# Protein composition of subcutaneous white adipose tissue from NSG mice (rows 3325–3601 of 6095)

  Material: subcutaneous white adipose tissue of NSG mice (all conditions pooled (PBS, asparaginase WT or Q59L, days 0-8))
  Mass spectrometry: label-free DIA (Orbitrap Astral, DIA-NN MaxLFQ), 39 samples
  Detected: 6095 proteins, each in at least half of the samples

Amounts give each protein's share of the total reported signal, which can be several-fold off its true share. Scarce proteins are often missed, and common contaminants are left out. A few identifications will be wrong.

rank,gene,name,amount (ppm),found in
3325,Armt1,Damage-control phosphatase ARMT1,27,39/39
3326,Eml1,Echinoderm microtubule-associated protein-like 1,27,39/39
3327,Myo5a,Unconventional myosin-Va,27,37/39
3328,Sel1l,Protein sel-1 homolog 1,27,39/39
3329,Dtymk,Thymidylate kinase,27,39/39
3330,Brcc3,Lys-63-specific deubiquitinase BRCC36,27,39/39
3331,Ppp1r21,Protein phosphatase 1 regulatory subunit 21,27,39/39
3332,Smarca4,SWI/SNF-related matrix-associated actin-dependent regulator of chromatin subfamily A member 4,27,39/39
3333,Afg1l,AFG1-like ATPase,27,39/39
3334,Sart1,U4/U6.U5 tri-snRNP-associated protein 1,27,39/39
3335,Tbc1d9b,TBC1 domain family member 9B,27,38/39
3336,Tradd,Tumor necrosis factor receptor type 1-associated DEATH domain protein,27,38/39
3337,Atp6v0c,V-type proton ATPase 16 kDa proteolipid subunit c,27,35/39
3338,Tatdn1,Deoxyribonuclease TATDN1,27,39/39
3339,Tlcd1,TLC domain-containing protein 1,27,33/39
3340,Dop1b,Protein DOP1B,27,34/39
3341,Cert1,Ceramide transfer protein,27,39/39
3342,Pofut2,GDP-fucose protein O-fucosyltransferase 2,27,39/39
3343,C2cd2l,Phospholipid transfer protein C2CD2L,27,38/39
3344,Magt1,Dolichyl-diphosphooligosaccharide--protein glycosyltransferase subunit MAGT1,27,38/39
3345,Rab24,Ras-related protein Rab-24,27,36/39
3346,Ralgapb,Ral GTPase-activating protein subunit beta,27,39/39
3347,Sepsecs,O-phosphoseryl-tRNA(Sec) selenium transferase,27,39/39
3348,Pycr2,Pyrroline-5-carboxylate reductase 2,27,38/39
3349,Masp2,Mannan-binding lectin serine protease 2,27,38/39
3350,Osbpl8,Oxysterol-binding protein-related protein 8,27,39/39
3351,Safb2,Scaffold attachment factor B2,27,39/39
3352,Lrrc8a,Volume-regulated anion channel subunit LRRC8A,27,39/39
3353,Vars2,"Valine--tRNA ligase, mitochondrial",27,35/39
3354,Commd10,COMM domain-containing protein 10,27,39/39
3355,Smpdl3a,Cyclic GMP-AMP phosphodiesterase SMPDL3A,27,39/39
3356,Map2k6,Dual specificity mitogen-activated protein kinase kinase 6,27,39/39
3357,Dock11,Dedicator of cytokinesis protein 11,27,38/39
3358,Vps11,Vacuolar protein sorting-associated protein 11 homolog,27,39/39
3359,Ube2q1,Ubiquitin-conjugating enzyme E2 Q1,27,39/39
3360,Tubg1,Tubulin gamma-1 chain,27,39/39
3361,Slc12a4,Solute carrier family 12 member 4,27,39/39
3362,Mmab,Corrinoid adenosyltransferase MMAB,27,39/39
3363,Ric8a,Chaperone Ric-8A,27,37/39
3364,Cd82,CD82 antigen,27,37/39
3365,Lcp2,Lymphocyte cytosolic protein 2,27,38/39
3366,Ctbs,Di-N-acetylchitobiase,26,39/39
3367,Dbh,Dopamine beta-hydroxylase,26,30/39
3368,Stx5,Syntaxin-5,26,39/39
3369,Slc27a4,Long-chain fatty acid transport protein 4,26,37/39
3370,Pcnt,Pericentrin,26,37/39
3371,Mrpl22,Large ribosomal subunit protein uL22m,26,39/39
3372,Ehd3,EH domain-containing protein 3,26,39/39
3373,Slc30a9,"Proton-coupled zinc antiporter SLC30A9, mitochondrial",26,37/39
3374,Galns,N-acetylgalactosamine-6-sulfatase,26,39/39
3375,Ppp4c,Serine/threonine-protein phosphatase 4 catalytic subunit,26,39/39
3376,Frg1,Protein FRG1,26,39/39
3377,Zc3h18,Zinc finger CCCH domain-containing protein 18,26,39/39
3378,Selenoo,"Protein adenylyltransferase SelO, mitochondrial",26,39/39
3379,Fam162a,Protein FAM162A,26,39/39
3380,Atp9b,Probable phospholipid-transporting ATPase IIB,26,31/39
3381,Ece1,Endothelin-converting enzyme 1,26,38/39
3382,Mttp,Microsomal triglyceride transfer protein large subunit,26,39/39
3383,Sbf1,Myotubularin-related protein 5,26,36/39
3384,Pum1,Pumilio homolog 1,26,39/39
3385,Ufsp2,Ufm1-specific protease 2,26,39/39
3386,Igtp,Immunity-related GTPase family M protein 3,26,34/39
3387,Q8C5K5,Uncharacterized protein CXorf38 homolog,26,38/39
3388,Sparcl1,SPARC-like protein 1,26,39/39
3389,Cd300ld3,CMRF35-like molecule 3,26,37/39
3390,Abhd6,Monoacylglycerol lipase ABHD6,26,36/39
3391,Cant1,Soluble calcium-activated nucleotidase 1,26,39/39
3392,Mrpl4,Large ribosomal subunit protein uL4m,26,39/39
3393,Pkn2,Serine/threonine-protein kinase N2,26,38/39
3394,Fkbp11,Peptidyl-prolyl cis-trans isomerase FKBP11,26,37/39
3395,Apbb1ip,Amyloid beta A4 precursor protein-binding family B member 1-interacting protein,26,39/39
3396,Tacc2,Transforming acidic coiled-coil-containing protein 2,26,39/39
3397,Pcna,Proliferating cell nuclear antigen,26,39/39
3398,Atpaf1,ATP synthase mitochondrial F1 complex assembly factor 1,26,39/39
3399,Hspbp1,Hsp70-binding protein 1,26,39/39
3400,Acsm5,"Acyl-coenzyme A synthetase ACSM5, mitochondrial",26,37/39
3401,Ccdc47,PAT complex subunit CCDC47,26,39/39
3402,Rhot1,Mitochondrial Rho GTPase 1,26,37/39
3403,Wbp11,WW domain-binding protein 11,26,39/39
3404,Agrn,Agrin,26,38/39
3405,Vps13a,Intermembrane lipid transfer protein VPS13A,26,39/39
3406,Praf2,PRA1 family protein 2,26,37/39
3407,Nup107,Nuclear pore complex protein Nup107,26,36/39
3408,Mrpl37,Large ribosomal subunit protein mL37,26,38/39
3409,Ube2o,(E3-independent) E2 ubiquitin-conjugating enzyme UBE2O,26,39/39
3410,Brk1,Protein BRICK1,26,39/39
3411,Dctn6,Dynactin subunit 6,26,38/39
3412,Cd47,Leukocyte surface antigen CD47,26,33/39
3413,Tle3,Transducin-like enhancer protein 3,26,39/39
3414,Inppl1,"Phosphatidylinositol 3,4,5-trisphosphate 5-phosphatase 2",26,39/39
3415,Hfe,Hereditary hemochromatosis protein homolog,26,38/39
3416,Ppm1k,Protein phosphatase Mn(2+)-dependent 1K,26,39/39
3417,Nek7,Serine/threonine-protein kinase Nek7,26,39/39
3418,Arfgap3,ADP-ribosylation factor GTPase-activating protein 3,26,38/39
3419,Ncbp1,Nuclear cap-binding protein subunit 1,26,35/39
3420,Aldh5a1,"Succinate-semialdehyde dehydrogenase, mitochondrial",26,39/39
3421,Nrbp2,Nuclear receptor-binding protein 2,26,38/39
3422,Wdr11,WD repeat-containing protein 11,26,36/39
3423,Pfkfb1,"6-phosphofructo-2-kinase/fructose-2,6-bisphosphatase 1",26,39/39
3424,Cfhr4,Complement factor H-related 4,26,34/39
3425,Tfrc,Transferrin receptor protein 1,26,39/39
3426,Nfix,Nuclear factor 1 X-type,26,39/39
3427,Trim32,E3 ubiquitin-protein ligase TRIM32,26,39/39
3428,Drap1,Dr1-associated corepressor,26,39/39
3429,Slc25a51,Mitochondrial nicotinamide adenine dinucleotide transporter SLC25A51,26,35/39
3430,Icoslg,ICOS ligand,26,34/39
3431,C1ra,Complement C1r-A subcomponent,26,39/39
3432,Exosc8,Exosome complex component RRP43,26,37/39
3433,Nrm,Nurim,26,38/39
3434,Ablim2,Actin-binding LIM protein 2,26,38/39
3435,Slc28a1,Sodium/nucleoside cotransporter 1,26,30/39
3436,Gpsm3,G-protein-signaling modulator 3,26,38/39
3437,Gpam,"Glycerol-3-phosphate acyltransferase 1, mitochondrial",26,39/39
3438,Clptm1,Putative lipid scramblase CLPTM1,26,38/39
3439,Mrps17,Small ribosomal subunit protein uS17m,26,33/39
3440,Papln,Papilin,26,39/39
3441,Slc30a7,Zinc transporter 7,26,36/39
3442,Irf2bpl,Probable E3 ubiquitin-protein ligase IRF2BPL,26,39/39
3443,Zc3h15,Zinc finger CCCH domain-containing protein 15,26,39/39
3444,Hgsnat,Heparan-alpha-glucosaminide N-acetyltransferase,26,34/39
3445,Fau,Ubiquitin-like FUBI-ribosomal protein eS30 fusion protein,26,35/39
3446,Pkn1,Serine/threonine-protein kinase N1,26,39/39
3447,Rhot2,Mitochondrial Rho GTPase 2,26,37/39
3448,Ltbp2,Latent-transforming growth factor beta-binding protein 2,26,33/39
3449,Smap1,Stromal membrane-associated protein 1,26,36/39
3450,Fhit,Bis(5'-adenosyl)-triphosphatase,26,39/39
3451,Trim16,Tripartite motif-containing protein 16,26,34/39
3452,Smap2,Stromal membrane-associated protein 2,25,39/39
3453,Tor1a,Torsin-1A,25,39/39
3454,Rfk,Riboflavin kinase,25,39/39
3455,Nasp,Nuclear autoantigenic sperm protein,25,39/39
3456,Slc36a2,Proton-coupled amino acid transporter 2,25,38/39
3457,Mrpl27,Large ribosomal subunit protein bL27m,25,39/39
3458,Chil3,Chitinase-like protein 3,25,39/39
3459,Ppil3,Peptidyl-prolyl cis-trans isomerase-like 3,25,39/39
3460,Stx8,Syntaxin-8,25,39/39
3461,Cpox,"Oxygen-dependent coproporphyrinogen-III oxidase, mitochondrial",25,39/39
3462,Dab2ip,Disabled homolog 2-interacting protein,25,39/39
3463,Dusp23,Dual specificity protein phosphatase 23,25,36/39
3464,Numb,Protein numb homolog,25,38/39
3465,Pigu,GPI-anchor transamidase component PIGU,25,38/39
3466,Sik3,Serine/threonine-protein kinase SIK3,25,39/39
3467,Akt1,RAC-alpha serine/threonine-protein kinase,25,39/39
3468,Tars2,"Threonine--tRNA ligase, mitochondrial",25,39/39
3469,Kif2a,Kinesin-like protein KIF2A,25,39/39
3470,Alpl,"Alkaline phosphatase, tissue-nonspecific isozyme",25,39/39
3471,Thoc1,THO complex subunit 1,25,37/39
3472,Rnf181,E3 ubiquitin-protein ligase RNF181,25,39/39
3473,Pacs1,Phosphofurin acidic cluster sorting protein 1,25,39/39
3474,Rac2,Ras-related C3 botulinum toxin substrate 2,25,39/39
3475,Prpf31,U4/U6 small nuclear ribonucleoprotein Prp31,25,39/39
3476,Snx17,Sorting nexin-17,25,39/39
3477,Erbin,Erbin,25,38/39
3478,Rap2b,Ras-related protein Rap-2b,25,36/39
3479,Hnrnpll,Heterogeneous nuclear ribonucleoprotein L-like,25,39/39
3480,Gys2,"Glycogen [starch] synthase, liver",25,39/39
3481,Tubgcp6,Gamma-tubulin complex component 6,25,30/39
3482,Ppwd1,Peptidylprolyl isomerase domain and WD repeat-containing protein 1,25,39/39
3483,Eef1e1,Eukaryotic translation elongation factor 1 epsilon-1,25,38/39
3484,Pdk3,"[Pyruvate dehydrogenase (acetyl-transferring)] kinase isozyme 3, mitochondrial",25,37/39
3485,Arid2,AT-rich interactive domain-containing protein 2,25,29/39
3486,Acsl3,Fatty acid CoA ligase Acsl3,25,33/39
3487,Apof,Apolipoprotein F,25,27/39
3488,H2ac20/Hist2h2aa1,Histone H2A type 2-C,25,39/39
3489,Nup133,Nuclear pore complex protein Nup133,25,39/39
3490,Mapk12,Mitogen-activated protein kinase 12,25,39/39
3491,Tbc1d2b,TBC1 domain family member 2B,25,37/39
3492,Slc38a10,Solute carrier family 38 member 10,25,38/39
3493,Enpp3,Ectonucleotide pyrophosphatase/phosphodiesterase family member 3,25,34/39
3494,Nrip2,Nuclear receptor-interacting protein 2,25,39/39
3495,Llgl1,Lethal(2) giant larvae protein homolog 1,25,39/39
3496,Nup37,Nucleoporin Nup37,25,37/39
3497,Ppp2r5b,Serine/threonine-protein phosphatase 2A 56 kDa regulatory subunit beta isoform,25,33/39
3498,Il16,Pro-interleukin-16,25,39/39
3499,Ndufs5,NADH dehydrogenase [ubiquinone] iron-sulfur protein 5,25,33/39
3500,Ambp,Protein AMBP,25,27/39
3501,Mrps2,Small ribosomal subunit protein uS2m,25,39/39
3502,Hck,Tyrosine-protein kinase HCK,25,35/39
3503,Cetn2,Centrin-2,25,34/39
3504,Larp7,La-related protein 7,25,39/39
3505,Cdc34,Ubiquitin-conjugating enzyme E2 R1,25,36/39
3506,Zbtb20,Zinc finger and BTB domain-containing protein 20,25,39/39
3507,Arhgef6,Rho guanine nucleotide exchange factor 6,25,39/39
3508,Ppp3cb,Serine/threonine-protein phosphatase 2B catalytic subunit beta isoform,25,37/39
3509,Mtpap,"Poly(A) RNA polymerase, mitochondrial",25,38/39
3510,Mfap1a/Mfap1b,Microfibrillar-associated protein 1A,25,39/39
3511,Sf1,Splicing factor 1,25,35/39
3512,Txlna,Alpha-taxilin,25,39/39
3513,Saa1,Serum amyloid A-1 protein,25,21/39
3514,Mtnd5,NADH-ubiquinone oxidoreductase chain 5,25,39/39
3515,Sil1,Nucleotide exchange factor SIL1,25,38/39
3516,Dnajc2,DnaJ homolog subfamily C member 2,25,39/39
3517,Mrpl46,Large ribosomal subunit protein mL46,25,39/39
3518,Ctnnbl1,Beta-catenin-like protein 1,25,38/39
3519,Q5EBG8,Uncharacterized protein C1orf50 homolog,25,39/39
3520,Pex39,Peroxisomal biogenesis factor 39,25,35/39
3521,Ube4a,Ubiquitin conjugation factor E4 A,25,37/39
3522,Rpap3,RNA polymerase II-associated protein 3,25,39/39
3523,Lsm14a,Protein LSM14 homolog A,25,39/39
3524,Agpat4,1-acyl-sn-glycerol-3-phosphate acyltransferase delta,25,34/39
3525,Hbs1l,HBS1-like protein,25,39/39
3526,Strn4,Striatin-4,25,39/39
3527,Polr2m,DNA-directed RNA polymerase II subunit GRINL1A,25,39/39
3528,Rpl11,Large ribosomal subunit protein uL5,25,39/39
3529,Reep5,Receptor expression-enhancing protein 5,25,39/39
3530,Bag2,BAG family molecular chaperone regulator 2,25,37/39
3531,Mrpl1,Large ribosomal subunit protein uL1m,25,39/39
3532,Dlgap4,Disks large-associated protein 4,25,39/39
3533,Mtres1,Mitochondrial transcription rescue factor 1,25,36/39
3534,Parvb,Beta-parvin,25,39/39
3535,Smarcb1,SWI/SNF-related matrix-associated actin-dependent regulator of chromatin subfamily B member 1,25,38/39
3536,Eefsec,Selenocysteine-specific elongation factor,24,39/39
3537,Gpkow,G-patch domain and KOW motifs-containing protein,24,38/39
3538,Abca1,Phospholipid-transporting ATPase ABCA1,24,39/39
3539,D3Ertd751e,UPF0462 protein C4orf33 homolog,24,37/39
3540,Cask,Peripheral plasma membrane protein CASK,24,39/39
3541,Fxn,"Frataxin, mitochondrial",24,39/39
3542,Dpp9,Dipeptidyl peptidase 9,24,39/39
3543,Nup153,Nuclear pore complex protein Nup153,24,39/39
3544,Cstf1,Cleavage stimulation factor subunit 1,24,37/39
3545,Prpf3,U4/U6 small nuclear ribonucleoprotein Prp3,24,38/39
3546,Dnajc10,DnaJ homolog subfamily C member 10,24,39/39
3547,Plekhf2,Pleckstrin homology domain-containing family F member 2,24,38/39
3548,Dars2,"Aspartate--tRNA ligase, mitochondrial",24,39/39
3549,Mrtfb,Myocardin-related transcription factor B,24,39/39
3550,Slc25a19,Mitochondrial thiamine pyrophosphate carrier,24,39/39
3551,Anks1a,Ankyrin repeat and SAM domain-containing protein 1A,24,39/39
3552,Trappc13,Trafficking protein particle complex subunit 13,24,32/39
3553,Ppp1r11,E3 ubiquitin-protein ligase PPP1R11,24,39/39
3554,Polr1c,DNA-directed RNA polymerases I and III subunit RPAC1,24,39/39
3555,Elp1,Elongator complex protein 1,24,38/39
3556,Rmdn2,Regulator of microtubule dynamics protein 2,24,36/39
3557,Ubfd1,Ubiquitin domain-containing protein UBFD1,24,39/39
3558,Slc12a7,Solute carrier family 12 member 7,24,38/39
3559,Osbpl1a,Oxysterol-binding protein-related protein 1,24,38/39
3560,Rab12,Ras-related protein Rab-12,24,39/39
3561,Ifi47,GTP-binding protein,24,39/39
3562,Pi4k2a,Phosphatidylinositol 4-kinase type 2-alpha,24,39/39
3563,Tdrd7,Tudor domain-containing protein 7,24,39/39
3564,Sash1,SAM and SH3 domain-containing protein 1,24,39/39
3565,Srpra,Signal recognition particle receptor subunit alpha,24,39/39
3566,Ccm2,Cerebral cavernous malformations protein 2 homolog,24,39/39
3567,Dnah7c,Dynein axonemal heavy chain 7,24,31/39
3568,Mvd,Diphosphomevalonate decarboxylase,24,39/39
3569,Rps24,Small ribosomal subunit protein eS24,24,38/39
3570,Dnajc15,DnaJ homolog subfamily C member 15,24,39/39
3571,Hectd1,E3 ubiquitin-protein ligase HECTD1,24,39/39
3572,Thoc2,THO complex subunit 2,24,37/39
3573,Septin6,Septin-6,24,39/39
3574,Atp9a,Probable phospholipid-transporting ATPase IIA,24,38/39
3575,Nfia,Nuclear factor 1 A-type,24,36/39
3576,Rbm26,RNA-binding protein 26,24,39/39
3577,Aamp,Angio-associated migratory cell protein,24,39/39
3578,Ebf1,Transcription factor COE1,24,39/39
3579,Sytl4,Synaptotagmin-like protein 4,24,37/39
3580,Mpp7,MAGUK p55 subfamily member 7,24,37/39
3581,Vps4a,Vacuolar protein sorting-associated protein 4A,24,39/39
3582,Septin5,Septin-5,24,38/39
3583,Katnb1,Katanin p80 WD40 repeat-containing subunit B1,24,31/39
3584,Atp8a1,Phospholipid-transporting ATPase IA,24,39/39
3585,Pip4k2b,Phosphatidylinositol 5-phosphate 4-kinase type-2 beta,24,35/39
3586,Mrpl10,Large ribosomal subunit protein uL10m,24,31/39
3587,Impact,Protein IMPACT,24,39/39
3588,Tmem205,Transmembrane protein 205,24,36/39
3589,Dhx29,ATP-dependent RNA helicase DHX29,24,39/39
3590,Fhod3,FH1/FH2 domain-containing protein 3,24,30/39
3591,Tdrp,Testis development-related protein,24,38/39
3592,Phkg1,"Phosphorylase b kinase gamma catalytic chain, skeletal muscle/heart isoform",24,30/39
3593,Bloc1s1,Biogenesis of lysosome-related organelles complex 1 subunit 1,24,38/39
3594,Trmt10c,tRNA methyltransferase 10 homolog C,24,33/39
3595,Ipo9,Importin-9,24,38/39
3596,Gas6,Growth arrest-specific protein 6,24,39/39
3597,Syne2,Nesprin-2,24,39/39
3598,Ggh,Gamma-glutamyl hydrolase,24,39/39
3599,Tk2,"Thymidine kinase 2, mitochondrial",24,37/39
3600,Agfg2,Arf-GAP domain and FG repeat-containing protein 2,24,39/39
3601,Slc25a31,ADP/ATP translocase 4,24,31/39